== Suppressyn (ERVH48-1) in Homo sapiens [M5A8F1] ==

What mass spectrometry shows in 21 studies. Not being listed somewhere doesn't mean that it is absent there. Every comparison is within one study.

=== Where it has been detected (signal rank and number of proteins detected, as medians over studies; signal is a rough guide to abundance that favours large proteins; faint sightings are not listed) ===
- Huh7 cells (Homo sapiens with Severe acute respiratory syndrome coronavirus 2); #1600 of 4200 (1 study)
- trophectoderm-like cells; #2700 of 8600 (1 study)
- naive pluripotent stem cells; #2000 of 4300 (1 study)
- ALL-SIL cells; #2000 of 3300 (1 study)
- trophoblast stem cells; #2700 of 4400 (1 study)
- BeWo b30 cells; #2600 of 4000 (1 study)
- pluripotent stem cells; #3100 of 5600 (1 study)
- induced pluripotent stem cells; #4100 of 7800 (5 studies, 1800 to 5500)
- embryonic stem cells; #4200 of 7200 (1 study)
- placenta barrier model; #4500 of 7000 (1 study)
- iPSC-derived cardiomyocytes; #7600 of 11000 (1 study)

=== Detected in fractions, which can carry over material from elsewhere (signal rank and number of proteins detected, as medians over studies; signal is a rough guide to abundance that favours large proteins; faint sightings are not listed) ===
- JEG-3 cells, extracellular vesicles; #380 of 1600 (1 study)
- JEG-3 cells, extracellular vesicles (Homo sapiens with Zika virus); #440 of 1600 (1 study)

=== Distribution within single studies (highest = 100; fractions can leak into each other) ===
- BV-173 cells cell surface 100, RS4;11 cells cell surface 62, REH cells cell surface 45, SUP-B15 cells cell surface 33, down to SEM cells cell surface 9
- HuH-6 cells 100
- Huh-6 cells 100

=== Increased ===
- embryoid body differentiation vs undifferentiated stem cells [embryoid bodies differentiated from human HS980 embryonic stem cells vs human HS980 embryonic stem cells]: 1.4-fold (n=3)

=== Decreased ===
- day 7 of neuronal induction vs undifferentiated iPSCs [human iPSC-derived cells carrying doxycycline-inducible NGN2, cultured feeder-free]: quantified only in iPSC (n=3)
- day 14 of neuronal induction vs undifferentiated iPSCs [human iPSC-derived cells carrying doxycycline-inducible NGN2, cultured feeder-free]: quantified only in iPSC (n=3)
- day 3 of neuronal differentiation vs undifferentiated iPSCs [human KOLF2.1J iPSCs differentiated into neurons in culture]: quantified only in day 0 (n=5)
- day 10 of neuronal differentiation vs undifferentiated iPSCs [human KOLF2.1J iPSCs differentiated into neurons in culture]: quantified only in day 0 (n=5)
- day 14 of neuronal differentiation vs undifferentiated iPSCs [human KOLF2.1J iPSCs differentiated into neurons in culture]: quantified only in day 0 (n=5)

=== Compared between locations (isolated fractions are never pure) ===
- 30,000 g pellet vs 10,000 g pellet [extracellular vesicles from conditioned medium of human Jurkat cells]: 1.7-fold higher (n=3)
- 100,000 g pellet vs 10,000 g pellet [extracellular vesicles from conditioned medium of human Jurkat cells]: 2-fold higher (n=3)
- RS4;11 B-ALL cells vs EBV B lymphoblastoid cells [Homo sapiens cell surface]: quantified only in RS4;11 (n=3)